Taf9b – Transcription initiation factor TFIID subunit 9B, Mus musculus

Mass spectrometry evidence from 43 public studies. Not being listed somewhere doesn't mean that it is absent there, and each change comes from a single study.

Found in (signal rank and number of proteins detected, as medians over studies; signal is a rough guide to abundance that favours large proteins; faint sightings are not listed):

- mast cells; rank 1400 of 6600 (1 study)
- glomerulus; rank 2200 of 7400 (2 studies, 1400 to 2900)
- thymus; rank 2900 of 8000 (1 study)
- testis; rank 3100 of 8900 (2 studies, 2700 to 3600)
- activated B cells; rank 3000 of 7800 (2 studies, 2800 to 3300)
- CD8+ T cells; rank 3400 of 7100 (3 studies, 2900 to 4600)
- spermatocytes; rank 3500 of 7000 (1 study)
- spleen; rank 4000 of 8400 (4 studies, 3100 to 4600)
- spermatogonia; rank 3400 of 5900 (2 studies, 1900 to 4900)
- MIN6 cells; rank 4000 of 8300 (1 study)
- marginal zone B cells; rank 3100 of 4900 (1 study)
- splenic marginal zone B cells; rank 3100 of 4900 (1 study)
- T cells; rank 4100 of 7400 (1 study)
- astrocytes; rank 3800 of 6200 (1 study)
- microglia; rank 4100 of 7000 (3 studies, 3800 to 4600)
- CD4+ T cells; rank 4200 of 7200 (2 studies, 4100 to 4200)
- colon; rank 5100 of 9400 (2 studies, 5000 to 5200)
- mini-oocytes; rank 4200 of 6000 (1 study)
- forebrain; rank 4700 of 7600 (1 study)
- lung; rank 5100 of 8500 (4 studies, 4400 to 5700)
- cortical neurons; rank 5200 of 8600 (1 study)
- embryonic fibroblasts; rank 5600 of 9000 (1 study)
- liver; rank 5300 of 7800 (3 studies, 4600 to 5800)
- glomeruli; rank 6600 of 9700 (1 study)

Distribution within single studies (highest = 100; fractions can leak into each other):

- late 1-cell embryo 100, MII oocytes 16

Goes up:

- primary CD4+ T cells from mice transduced with a Foxk1 vector vs primary CD4+ T cells from mice transduced with an empty vector | FOXK1 overexpression vs empty vector, both activated with CD3/CD28 for 48 h | 1.5-fold (n=4)
- intestinal epithelial cells isolated from the colon of mice | wild-type Citrobacter rodentium infection vs uninfected | 1.5-fold (n=2)
- oocytes isolated from mouse ovaries | postnatal day 5 vs day 2 | 3.5-fold (n=6)

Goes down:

- primary B cells from mouse lymph nodes, activated in culture | LPS + IL-4 stimulation vs naive | 3.7-fold (n=3)
- splenic CD23+ B cells from mice, purified and stimulated in vitro | TLR9 ligand added vs none, in wild-type B cells stimulated with anti-IgM and anti-CD40 | 1.6-fold (n=4)
- splenic CD23+ B cells from mice, purified and stimulated in vitro | TLR9 ligand added vs none, in Rock1 knockout B cells stimulated with anti-IgM and anti-CD40 | 1.6-fold (n=4)
- B cells purified from lymph nodes of adult C57BL/6 mice | anti-CD40 + IL-4 (40 h) vs naive | 2.1-fold (n=3)
- B cells purified from lymph nodes of adult C57BL/6 mice | anti-IgM + IL-4 (40 h) vs naive | 1.9-fold (n=3)
- CD8+ T cells from wild-type mice | CD3/CD28 stimulation for 48 h vs not stimulated, Foxk1 knockout | 2.4-fold (n=4)
- cultured early preimplantation embryos of mice | cycloheximide (12 h) vs untreated (12 h) | quantified only in Control 12 h (n=2)
- mouse oocytes and preimplantation embryos | late 2-cell embryo vs late 1-cell embryo | quantified only in late 1-cell (n=3)
- Lin-negative leukemia stem cells sorted from spleens of leukemic mice | Slc6a6 (TauT) knockout vs wild type | 1.7-fold (n=5)
- sorted male germ cells from mouse testis | early pachytene vs zygotene spermatocytes | 2.5-fold (n=3)

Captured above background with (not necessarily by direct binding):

- BioID streptavidin pull-downs from cultured mouse cortical neurons | MECP2 BioID pull-down vs luciferase BioID control | 4.4-fold (n=3)

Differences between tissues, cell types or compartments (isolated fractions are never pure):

- Mus musculus | brain capillary fraction vs whole brain lysate | 7.5-fold higher (n=4)